**Carbenicillin-induced proteome remodelling in Pseudomonas aeruginosa LESB58 (rows 1–313 of 1252)**

Carbenicillin is a carboxypenicillin that blocks the penicillin-binding proteins that cross-link peptidoglycan. LESB58, a highly beta-lactam-resistant Liverpool epidemic strain isolate, was exposed to 4096 µg/mL carbenicillin, its minimum inhibitory concentration, for 4 h. It was compared with untreated cells harvested at 4 h.

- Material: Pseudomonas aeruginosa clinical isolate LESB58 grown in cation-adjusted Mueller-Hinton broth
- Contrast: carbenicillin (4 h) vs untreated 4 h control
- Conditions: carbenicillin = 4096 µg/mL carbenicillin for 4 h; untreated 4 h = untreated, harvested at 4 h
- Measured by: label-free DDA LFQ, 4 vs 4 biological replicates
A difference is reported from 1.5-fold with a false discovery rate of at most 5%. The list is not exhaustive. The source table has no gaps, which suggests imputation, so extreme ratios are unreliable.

Of 2850 proteins compared, 682 were higher and 570 lower in “carbenicillin” than in “untreated 4 h”.

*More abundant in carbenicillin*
Gene,Accession,Name,Factor,Consistent replicates
creD,Q9I653,Inner membrane protein CreD,610×,4/4
algD,P11759,GDP-mannose 6-dehydrogenase,210×,4/4
algA,P07874,Alginate biosynthesis protein AlgA,150×,4/4
alg44,Q9HY69,Mannuronan synthase,120×,4/4
ampC,P24735,Beta-lactamase,99×,4/4
algE,P18895,Alginate production protein AlgE,59×,4/4
PA2778,Q9I065,Peptidase C39-like domain-containing protein,30×,4/4
PA1889,Q9I2K8,Uncharacterized protein,29×,4/4
PA0536,Q9I600,TPM domain-containing protein,28×,4/4
PA1676,Q9I349,Transmembrane protein,23×,4/4
PA3317,Q9HYS7,Outer membrane lipoprotein,22×,4/4
blc,Q9HU76,Outer membrane lipoprotein Blc,21×,4/4
PA4879,Q9HUT4,AsmA domain-containing protein,21×,4/4
PA0626,G3XD65,Phage tail protein,21×,4/4
PA2539,Q9I0U5,Tyrosine specific protein phosphatases domain-containing protein,19×,4/4
PA3962,Q9HX54,Uncharacterized protein,19×,4/4
PA0277,Q9I6L3,Peptidase M48 domain-containing protein,18×,4/4
PA1809,Q9I2T5,Inner membrane ABC transporter permease protein YejB,18×,4/4
PA4154,Q9HWM7,SH3b domain-containing protein,18×,4/4
PA0126,Q9I706,Lipoprotein,17×,4/4
tssA1,Q9I750,Type VI secretion system component TssA1,16×,4/4
tse3,Q9HYC5,Peptidoglycan muramidase Tse3,16×,4/4
PA4476,Q9HVU5,YhdP central domain-containing protein,15×,4/4
algG,Q51371,Mannuronan C5-epimerase,15×,4/4
PA0071,Q9I761,Sulfatase-modifying factor enzyme-like domain-containing protein,15×,4/4
PA0158,Q9I6X4,Probable Resistance-Nodulation-Cell Division (RND) efflux transporter,15×,4/4
vgrG1c,Q9I0F3,Type VI secretion system spike protein VgrG1c,15×,4/4
PA0563,Q9I5X3,DUF805 domain-containing protein,15×,4/4
PA5526,Q9HT47,Lipoprotein YgdI/YgdR-like SH3-like domain-containing protein,14×,4/4
tssF1,Q9I744,Type VI secretion system component TssF1,14×,4/4
ppkA,Q9I758,non-specific serine/threonine protein kinase,14×,4/4
PA5484,Q9HT87,histidine kinase,13×,4/4
PA1791,Q9I2V1,Band 7 domain-containing protein,13×,4/4
clpV1,Q9I742,AAA+ ATPase ClpV1,13×,4/4
hcpA,Q9HI36,Major exported protein,13×,4/4
amrZ,G3XCY4,Transcription factor AmrZ,13×,4/4
PA0080,Q9I752,Type VI secretion system lipoprotein TssJ,12×,4/4
PA1048,Q9I4S6,Probable outer membrane protein,11×,4/4
PA1668,Q9I357,Type IV / VI secretion system DotU domain-containing protein,11×,4/4
PA1669,Q9I356,Type VI secretion system membrane subunit TssM,11×,4/4
PA0605,Q9I5T3,Probable permease of ABC transporter,11×,4/4
PA3041,Q9HZG7,Transmembrane protein,11×,4/4
PA5108,Q9HU75,Outer membrane protein assembly factor BamE domain-containing protein,11×,4/4
tssM1,Q9I755,Type VI secretion system component TssM1,11×,4/4
PA4319,Q9HW82,Stage II sporulation protein M,10×,4/4
tse2,Q9I0E0,Toxin Tse2,10×,4/4
PA3661,Q9HXX8,Lipoprotein,10×,4/4
PA4487,Q9HVT4,DUF2135 domain-containing protein,9.8×,4/4
PA4317,Q9HW84,Transmembrane protein,9.8×,4/4
vgrG1b,Q9I737,Type VI secretion system spike protein VgrG1b,9.6×,4/4
PA0047,Q9I785,Lipoprotein,9.4×,4/4
PA0040,Q9I792,POTRA domain-containing protein,9.2×,4/4
PA3888,Q9HXC5,Probable permease of ABC transporter,8.8×,4/4
PA2540,Q9I0U4,Bifunctional alpha/beta hydrolase/class I SAM-dependent methyltransferase,8.8×,4/4
kefB,Q9I4D1,Glutathione-regulated potassium-efflux system protein KefB,8.8×,4/4
PA3483,Q9HYC6,DUF4349 domain-containing protein,8.7×,4/4
PA0735,Q9I5J4,DUF4824 family protein,8.7×,4/4
PA1857,Q9I2N8,DUF808 domain-containing protein,8.4×,4/4
PA3856,Q9HXF0,SnoaL-like domain-containing protein,8.2×,4/4
PA0070,Q9I762,Glycine zipper domain-containing protein,8.1×,4/4
PA5178,Q9HU11,Potassium binding protein Kbp,8.1×,4/4
vgrG1a,Q9I741,Type VI secretion system spike protein VgrG1a,8.1×,4/4
PA0667,Q9I5Q4,LysM domain-containing protein,8.1×,4/4
clsA,Q9HTH0,Cardiolipin synthase A,8×,4/4
PA3819,Q9HXI3,Glycine zipper 2TM domain-containing protein,8×,4/4
PA0345,Q9I6E8,DUF2868 domain-containing protein,7.9×,4/4
PA5530,Q9HT43,Probable MFS dicarboxylate transporter,7.9×,4/4
PA0046,Q9I786,DUF4810 domain-containing protein,7.9×,4/4
PA3730,Q9HXR2,DUF1449 family protein,7.7×,4/4
lap,Q9HZQ8,Aminopeptidase,7.7×,4/4
PA0461,Q9I657,Phospholipid/glycerol acyltransferase domain-containing protein,7.7×,4/4
fha1,Q9I751,Fha1,7.6×,4/4
PA3228,Q9HZ12,Probable ATP-binding/permease fusion ABC transporter,7.5×,4/4
phuR,Q9HV88,Heme/hemoglobin uptake outer membrane receptor PhuR,7.5×,4/4
PA0078,Q9I754,OmpA-like domain-containing protein,7.3×,4/4
mexI,Q9HWH4,Probable Resistance-Nodulation-Cell Division (RND) efflux transporter,7.2×,4/4
PA0537,Q9I5Z9,LemA family protein,7×,4/4
alg8,Q52463,Mannuronan synthase,7×,4/4
PA3042,Q9HZG6,Uncharacterized protein,6.9×,4/4
PA2528,Q9I0V5,Probable Resistance-Nodulation-Cell Division (RND) efflux membrane fusion protein,6.9×,4/4
PA1305,Q9I439,Uncharacterized protein,6.8×,4/4
PA2205,Q9I1R2,Lipoprotein,6.6×,4/4
PA1745,Q9I2Z2,Lipoprotein,6.6×,4/4
PA3691,Q9HXU9,DUF4398 domain-containing protein,6.5×,4/4
PA3729,Q9HXR3,Flotillin family protein,6.3×,4/4
PA4735,Q9HV64,DUF748 domain-containing protein,6.3×,4/4
PA4874,Q9HUT9,Phosphate starvation-inducible protein,6.3×,4/4
PA4489,Q9HVT2,Alpha-2-macroglobulin homolog,6.2×,4/4
PA3716,Q9HXS5,WG repeat-containing protein,6.2×,4/4
ftsQ,G3XDA7,Cell division protein FtsQ,6.2×,4/4
osmE,Q9HUT7,Osmotically inducible lipoprotein OsmE,6.2×,4/4
PA1324,Q9I420,Carboxypeptidase regulatory-like domain-containing protein,6.2×,4/4
tse5,Q9I0F4,Toxin protein Tse5,6×,4/4
PA4321,Q9HW80,DUF4350 domain-containing protein,6×,4/4
PA0073,Q9I759,Probable ATP-binding component of ABC transporter,6×,4/4
PA1494,Q9I3L8,Mucoidy inhibitor MuiA,5.9×,4/4
PA1808,Q9I2T6,Probable permease of ABC transporter,5.9×,4/4
mexH,Q9HWH5,Probable Resistance-Nodulation-Cell Division (RND) efflux membrane fusion protein,5.8×,4/4
PA0041,Q9I791,Probable hemagglutinin,5.8×,4/4
algF,Q06062,Alginate biosynthesis protein AlgF,5.8×,4/4
PA2883,Q9HZW4,DUF2897 family protein,5.7×,4/4
tagJ,Q9I746,Type VI secretion system accessory component TagJ,5.7×,4/4
PA2581,Q9I0Q5,Lipoprotein,5.5×,4/4
PA3727,Q9HXR5,phospholipase D,5.5×,4/4
PA3827,Q9HXH5,LPS export ABC transporter permease LptG,5.5×,4/4
PA3985,Q9HX35,DUF218 domain-containing protein,5.4×,4/4
dctA2,Q9I4F5,C4-dicarboxylate transport protein 2,5.4×,4/4
PA2751,Q9I092,YihY/virulence factor BrkB family protein,5.4×,4/4
PA2536,Q9I0U8,Probable phosphatidate cytidylyltransferase,5.3×,4/4
PA5376,Q9HTI8,Probable ATP-binding component of ABC transporter,5.3×,4/4
phaF,Q9HUC3,Polyhydroxyalkanoate synthesis protein PhaF,5.3×,4/4
PA0285,Q9I6K5,cyclic-guanylate-specific phosphodiesterase,5.3×,4/4
PA4491,Q9HVT0,DUF2138 domain-containing protein,5.2×,4/4
tsi4,Q9I068,Immune protein Tsi4,5.2×,4/4
PA5113,Q9HU71,DUF3999 domain-containing protein,5.2×,4/4
PA0553,Q9I5Y3,Uncharacterized protein,5.1×,4/4
PA2896,Q9HZV1,"Probable sigma-70 factor, ECF subfamily",5.1×,4/4
PA2525,Q9I0V8,Probable outer membrane protein,5.1×,4/4
PA1069,Q9I4Q5,Tetratricopeptide repeat protein,5×,4/4
PA2815,Q9I028,Acyl-coenzyme A dehydrogenase,5×,4/4
pppA,Q9I757,PppA,4.9×,4/4
PA0156,Q9I6X6,Probable Resistance-Nodulation-Cell Division (RND) efflux membrane fusion protein,4.9×,4/4
gacS,G3XD98,histidine kinase,4.8×,4/4
eagT6,Q9I738,Effector EagT6,4.8×,4/4
opgH,Q9HUA6,Glucans biosynthesis glucosyltransferase H,4.8×,4/4
PA0615,G3XD82,Phage protein,4.8×,4/4
cmaX,Q9ZIH2,Divalent cation transporter CmaX,4.7×,4/4
PA2462,Q9I120,Filamentous haemagglutinin FhaB/tRNA nuclease CdiA-like TPS domain-containing protein,4.7×,4/4
algI,Q51392,Probable alginate O-acetylase AlgI,4.6×,4/4
PA0659,Q9I5R2,DUF805 domain-containing protein,4.6×,4/4
PA3093,Q9HZB5,CN hydrolase domain-containing protein,4.5×,4/4
PA3031,G3XCW5,Lipoprotein YgdI/YgdR-like SH3-like domain-containing protein,4.5×,4/4
wbpE,Q9HZ76,UDP-2-acetamido-2-deoxy-3-oxo-D-glucuronate aminotransferase,4.5×,4/4
ftsI,G3XD46,"Peptidoglycan D,D-transpeptidase FtsI",4.5×,4/4
PA2793,Q9I050,Lipoprotein,4.4×,4/4
PA3674,Q9HXW6,Lipoprotein,4.4×,4/4
PA0062,Q9I770,Lipoprotein,4.4×,4/4
PA0157,Q9I6X5,Probable Resistance-Nodulation-Cell Division (RND) efflux membrane fusion protein,4.4×,4/4
PA0925,Q9I532,DUF306 domain-containing protein,4.4×,4/4
ohr,Q9HZZ3,Organic hydroperoxide resistance protein,4.3×,4/4
PA1398,Q9I3U6,Lipoprotein,4.3×,4/4
amiE,P11436,Aliphatic amidase,4.3×,4/4
mltG,Q9HZN7,Endolytic murein transglycosylase,4.3×,4/4
narG,G3XCX1,nitrate reductase (quinone),4.3×,4/4
PA2911,Q9HZT6,Probable TonB-dependent receptor,4.3×,4/4
glpD,P52111,Glycerol-3-phosphate dehydrogenase,4.3×,4/4
lptF,Q9HXU8,"Lipotoxon F, LptF",4.3×,4/4
PA3267,Q9HYX4,Phospholipid/glycerol acyltransferase domain-containing protein,4.2×,4/4
PA3766,Q9HXM9,Probable aromatic amino acid transporter,4.2×,4/4
opmD,Q9HWH3,Probable outer membrane protein,4.2×,4/4
PA1367,Q9I3X7,PhzF family phenazine biosynthesis protein,4.2×,4/4
PA5006,Q9HUF9,Serine/threonine protein kinase,4.2×,4/4
PA0953,Q9I505,Probable thioredoxin,4.1×,4/4
PA1068,Q9I4Q6,Probable heat shock protein (Hsp90 family),4.1×,4/4
PA5150,Q9HU34,Probable short-chain dehydrogenase,4×,4/4
PA0861,Q9I580,EAL domain-containing protein,4×,4/4
PA0919,Q9I538,Bacterial virulence domain-containing protein,4×,4/4

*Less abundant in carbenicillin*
Gene,Protein id,Name,Factor,Consistent replicates
nirS,P24474,Nitrite reductase,25×,4/4
exoS,G3XDA1,Secreted exoenzyme S,24×,4/4
PA4739,Q9HV60,Osmotically-inducible protein Y,20×,4/4
PA4500,Q9HVS1,Dipeptide-binding protein,19×,4/4
popD,Q9I323,Translocator outer membrane protein PopD,19×,4/4
PA1673,Q9I352,Bacteriohemerythrin,18×,4/4
PA0510,G3XD80,uroporphyrinogen-III C-methyltransferase,15×,4/4
cysP,Q9I3L9,Thiosulfate-binding protein,15×,4/4
hemN,P77915,Oxygen-independent coproporphyrinogen III oxidase,14×,4/4
pcrV,G3XD49,Type III secretion protein PcrV,12×,4/4
PA3852,Q9HXF4,GST N-terminal domain-containing protein,12×,4/4
PA5475,Q9HT95,Acetyltransferase PA5475,12×,4/4
rpmG,Q9HTN9,Large ribosomal subunit protein bL33,11×,4/4
exoT,Q9I788,Exoenzyme T,10×,4/4
PA3313,Q9HYT1,Solute-binding protein family 3/N-terminal domain-containing protein,10×,4/4
PA1287,Q9I457,Glutathione peroxidase,10×,4/4
pscE,Q9I317,Type 3 secretion system chaperone PscE,9.9×,4/4
PA4063,Q9HWW5,DUF2796 domain-containing protein,8.9×,4/4
PA0754,Q9I5H5,Tripartite tricarboxylate transporter substrate binding protein,8.6×,4/4
PA1570,Q9I3E7,Probable transcriptional regulator,8.2×,4/4
pscG,P95435,Type 3 secretion system chaperone PscG,7.5×,4/4
sctF,P95434,Type 3 secretion system needle filament protein,7.2×,4/4
PA0542,Q9I5Z4,DUF1090 domain-containing protein,6.4×,4/4
PA4714,Q9HV84,DUF411 domain-containing protein,6.3×,4/4
PA3842,G3XD93,Probable chaperone,6.2×,4/4
phzE1,Q7DC81,anthranilate synthase,6×,4/4
PA4107,Q9HWS1,EF-hand domain-containing protein,6×,4/4
PA2659,Q9I0H9,PepSY domain-containing protein,5.9×,4/4
hcnA,G3XD67,Hydrogen cyanide synthase subunit HcnA,5.8×,4/4
rsmG,Q9HT10,Ribosomal RNA small subunit methyltransferase G,5.7×,4/4
PA4611,Q9HVH9,DUF465 domain-containing protein,5.6×,4/4
phzC1,Q7DC82,Phospho-2-dehydro-3-deoxyheptonate aldolase,5.6×,4/4
PA3426,Q9HYH9,Probable enoyl CoA-hydratase/isomerase,5.5×,4/4
PA5330,Q9HTM5,DUF4124 domain-containing protein,5.5×,4/4
PA1342,Q9I402,L-glutamate/L-aspartate-binding protein,5.5×,4/4
PA1005,Q9I4W8,Putative beta-barrel assembly-enhancing protease,5.5×,4/4
phzG1,G3XCV4,Probable pyridoxamine 5'-phosphate oxidase,5.1×,4/4
UPI0003D5AC24,UPI0003D5AC24,,5.1×,4/4
pscL,Q9I312,Type 3 secretion system stator protein,5×,4/4
dsbA,P0C2B2,Thiol:disulfide interchange protein DsbA,4.9×,4/4
PA3190,Q9HZ48,Probable sugar-binding periplasmic protein,4.8×,4/4
PA0315,Q9I6H6,DUF4399 domain-containing protein,4.7×,4/4
rubA1,Q9HTK7,Rubredoxin-1,4.7×,4/4
PA1831,Q9I2R4,Histidine phosphatase family protein,4.7×,4/4
popN,G3XCX6,Type III secretion outer membrane protein PopN,4.6×,4/4
PA3003,Q9HZK2,Peptidoglycan-binding protein CsiV,4.6×,4/4
azu,P00282,Azurin,4.5×,4/4
PA1571,Q9I3E6,Multifunctional fatty acid oxidation complex subunit alpha,4.5×,4/4
PA3931,Q9HX85,Methionine ABC transporter substrate-binding protein,4.5×,4/4
PA0039,Q9I793,DUF1161 domain-containing protein,4.5×,4/4
PA5505,Q9HT68,Probable TonB-dependent receptor,4.4×,4/4
aotJ,G3XD47,L-arginine-binding protein,4.4×,4/4
PA3628,Q9HY02,S-formylglutathione hydrolase,4.3×,4/4
PA5498,Q9HT75,High-affinity zinc uptake system protein ZnuA,4.3×,4/4
phzD2/phzD1,P0DPC1,Phenazine biosynthesis protein PhzD2,4.3×,4/4
PA4571,Q9HVL3,Probable cytochrome c,4.3×,4/4
PA0602,Q9I5T6,Probable binding protein component of ABC transporter,4.2×,4/4
popB,Q9I324,Translocator protein PopB,4.1×,4/4
rbsK,Q9I2F4,Ribokinase,4.1×,4/4
PA0562,Q9I5X4,Probable hydrolase,4.1×,4/4
UPI000188FC9F,UPI000188FC9F,,4×,4/4
pcrH,Q9I325,Regulatory protein PcrH,3.9×,4/4
PA4328,Q9HW73,UspA domain-containing protein,3.8×,4/4
ppiA,Q59641,Peptidyl-prolyl cis-trans isomerase A,3.8×,4/4
PA2410,Q9I171,Metal ABC transporter substrate-binding protein,3.7×,4/4
pvdH,Q9I168,"L-2,4-diaminobutyrate:2-ketoglutarate 4-aminotransferase, PvdH",3.7×,4/4
PA0423,Q9I690,UPF0312 protein PA0423,3.7×,4/4
hldD,Q9HYQ8,ADP-L-glycero-D-manno-heptose-6-epimerase,3.6×,4/4
phzM,Q9HWH2,Phenazine-1-carboxylate N-methyltransferase,3.5×,4/4
PA4453,Q9HVW4,Toluene tolerance protein,3.5×,4/4
PA4502,Q9HVR9,Probable binding protein component of ABC transporter,3.5×,4/4
cmk,Q9HZ70,Cytidylate kinase,3.4×,4/4
PA5027,Q9HUE2,UspA domain-containing protein,3.4×,4/4
PA5217,Q9HTX3,Probable binding protein component of ABC iron transporter PA5217,3.4×,4/4
PA0797,Q9I5E1,Probable transcriptional regulator,3.4×,4/4
PA3469,Q9HYD7,Bacterial bifunctional deaminase-reductase C-terminal domain-containing protein,3.3×,4/4
PA2069,Q9I246,Probable carbamoyl transferase,3.3×,4/4
grx,Q9HU55,Glutaredoxin,3.2×,4/4
cobH,Q9HZU2,Precorrin-8X methylmutase,3.2×,4/4
ggt,Q9I406,Glutathione hydrolase proenzyme,3.2×,4/4
PA3717,Q9HXS4,Peptidyl-prolyl cis-trans isomerase,3.2×,4/4
PA1913,Q9I2J1,Uncharacterized protein,3.1×,4/4
PA3205,Q9HZ35,LTXXQ domain protein,3.1×,4/4
pcrG,Q9I326,Regulator in type III secretion,3.1×,4/4
PA1015,Q9I4V8,HTH-type transcriptional repressor AllR,3×,4/4
PA5519,Q9HT54,HotDog ACOT-type domain-containing protein,3×,4/4
msuD,Q9I1C2,Methanesulfonate monooxygenase,2.9×,4/4
pmrA,Q9HV32,Response regulator protein PmrA,2.9×,4/4
braC,P21175,"Leucine-, isoleucine-, valine-, threonine-, and alanine-binding protein",2.9×,4/4
rsmB,Q9I7A9,Ribosomal RNA small subunit methyltransferase B,2.9×,4/4
PA2666,Q9I0H2,"6-carboxy-5,6,7,8-tetrahydropterin synthase",2.8×,4/4
ddlA,Q9HWI0,D-alanine--D-alanine ligase A,2.8×,4/4
ansB,Q9I407,Glutaminase-asparaginase,2.8×,4/4
PA3419,Q9HYI6,UPF0162 protein PA3419,2.7×,4/4
queC,Q9I4Z2,7-cyano-7-deazaguanine synthase,2.7×,4/4
PA1076,Q9I4Q3,Acetyl-CoA carboxylase alpha subunit,2.7×,4/4
PA1579,Q9I3D8,Uncharacterized protein PA1579,2.7×,4/4
phzB1,O69753,Phenazine biosynthesis protein PhzB1,2.7×,4/4
PA0117,Q9I715,Probable short chain dehydrogenase,2.7×,4/4
PA5153,Q9HU31,Amino acid (Lysine/arginine/ornithine/histidine/octopine) ABC transporter periplasmic binding protein,2.7×,4/4
PA5335,Q9HTM3,YicC family protein,2.7×,4/4
PA0388,Q9I6A7,DUF4426 domain-containing protein,2.7×,4/4
pdxH,Q9I4S5,Pyridoxine/pyridoxamine 5'-phosphate oxidase,2.7×,4/4
kynB,Q9I234,Kynurenine formamidase,2.6×,4/4
pcrR,G3XCW4,Transcriptional regulator protein PcrR,2.6×,4/4
PA4778,Q9HV30,Uncharacterized HTH-type transcriptional regulator PA4778,2.6×,4/4
PA3458,Q9HYE8,Probable transcriptional regulator,2.6×,4/4
inh,Q03026,Proteinase inhibitor,2.6×,4/4
PA3255,Q9HYY5,Phosphoserine phosphatase,2.6×,4/4
ispE,P42805,4-diphosphocytidyl-2-C-methyl-D-erythritol kinase,2.6×,4/4
PA1516,Q9I3J7,2-oxo-4-hydroxy-4-carboxy-5-ureidoimidazoline decarboxylase,2.6×,4/4
PA2204,Q9I1R3,Probable binding protein component of ABC transporter,2.6×,4/4
PA2668,Q9I0H0,Uncharacterized protein,2.6×,4/4
PA3350,Q9HYP6,Flagella basal body P-ring formation protein FlgA,2.6×,4/4
PA0793,Q9I5E5,2-methylaconitate cis-trans isomerase PrpF,2.6×,4/4
bioF,Q9I617,8-amino-7-oxononanoate synthase,2.5×,4/4
PA5139,Q9HU45,Solute-binding protein family 3/N-terminal domain-containing protein,2.5×,4/4
PA4843,Q9HUW7,diguanylate cyclase,2.5×,4/4
nudJ,Q9I0L3,Phosphatase NudJ,2.5×,4/4
exsD,Q9I321,Transcriptional antiactivator ExsD,2.5×,4/4
PA0449,Q9I669,HotDog ACOT-type domain-containing protein,2.5×,4/4
PA2034,Q9I281,Methyltransferase domain-containing protein,2.5×,4/4
bioD,Q9I614,ATP-dependent dethiobiotin synthetase BioD,2.5×,4/4
PA1206,Q9I4D2,DUF1857 family protein,2.5×,4/4
PA0876,Q9I569,Probable transcriptional regulator,2.5×,4/4
metK,Q9I5Z0,S-adenosylmethionine synthase,2.5×,4/4
PA2453,Q9I129,Lipoprotein YgdI/YgdR-like SH3-like domain-containing protein,2.5×,4/4
PA1517,Q9I3J6,NodB homology domain-containing protein,2.4×,4/4
PA0128,Q9I704,Protein YjdM,2.4×,4/4
phzF1,O69754,"Trans-2,3-dihydro-3-hydroxyanthranilate isomerase",2.4×,4/4
PA1157,Q9I4I0,Probable two-component response regulator,2.4×,4/4
hpd,Q9I576,4-hydroxyphenylpyruvate dioxygenase,2.4×,4/4
PA3896,Q9HXB7,Probable 2-hydroxyacid dehydrogenase,2.4×,4/4
PA1601,Q9I3C0,Probable aldehyde dehydrogenase,2.4×,4/4
PA0943,Q9I515,Dehydrogenase,2.4×,4/4
prpB,Q9I5E2,2-methylisocitrate lyase,2.4×,4/4
pilG,P46384,Protein PilG,2.4×,4/4
PA1304,Q9I440,Probable oligopeptidase,2.4×,4/4
PA3352,Q9HYP4,Flagellar protein FlgN,2.4×,4/4
UPI000188FF3B,UPI000188FF3B,,2.4×,4/4
pilH,P43501,Protein PilH,2.4×,4/4
PA1226,Q9I4B2,Probable transcriptional regulator,2.4×,4/4
spuD,Q9I6J1,Putrescine-binding periplasmic protein SpuD,2.4×,4/4
PA5481,Q9HT89,Uncharacterized protein PA5481,2.4×,4/4
fabA,O33877,3-hydroxydecanoyl-[acyl-carrier-protein] dehydratase,2.4×,4/4
PA0746,Q9I5I3,Cyclohexane-1-carbonyl-CoA dehydrogenase,2.4×,4/4
pth,Q9HVC3,Peptidyl-tRNA hydrolase,2.4×,4/4
PA2609,Q9I0M9,Glycosyl transferase family 3 N-terminal domain-containing protein,2.4×,4/4
ybeY,Q9HX37,Endoribonuclease YbeY,2.3×,4/4
PA3753,P40882,Uncharacterized protein PA3753,2.3×,4/4
iscA,Q9HXJ0,Iron-binding protein IscA,2.3×,4/4
cbpD,Q9I589,Chitin-binding protein CbpD,2.3×,4/4
PA3566,Q9HY51,ABM domain-containing protein,2.3×,4/4
arcA,P13981,Arginine deiminase,2.3×,4/4
hisH1,Q9HU42,Imidazole glycerol phosphate synthase subunit HisH 1,2.3×,4/4
thiC,Q9HUJ2,Phosphomethylpyrimidine synthase,2.3×,4/4

The largest increases fit known beta-lactam sensing: CreD, a target of the CreBC two-component system, and the chromosomal beta-lactamase AmpC. The alginate biosynthesis enzymes AlgD, AlgA, Alg44, AlgE and AlgG, which respond to envelope stress, and H1 type VI secretion components also rise. Type III secretion proteins and anaerobic respiration enzymes such as nitrite reductase NirS and HemN fall; inner membrane proteins are higher as a group, so part of the broad shift may reflect altered envelope composition.